# Small molecules identified in kumquat peel (Citrus japonica)

Kumquat peel was frozen, extracted with ethanol and analysed by reverse-phase liquid chromatography with tandem mass spectrometry in positive ion mode within a broad food metabolomics survey. Compounds were identified by library matching of fragment spectra, so the list is short and far from complete.

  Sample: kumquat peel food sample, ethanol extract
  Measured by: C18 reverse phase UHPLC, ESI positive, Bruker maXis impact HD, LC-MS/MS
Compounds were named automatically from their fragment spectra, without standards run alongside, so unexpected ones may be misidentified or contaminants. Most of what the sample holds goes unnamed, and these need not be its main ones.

  Coumaroylputrescine
  Isosakuranetin
  N-Methyltyramine
  Phenylalanine
  Tryptophan

Isosakuranetin is a methoxylated flavanone known from citrus, where it occurs free and as the glycoside poncirin. N-methyltyramine is a protoalkaloid amine reported in citrus tissues. Coumaroylputrescine is a hydroxycinnamic acid amide of a polyamine.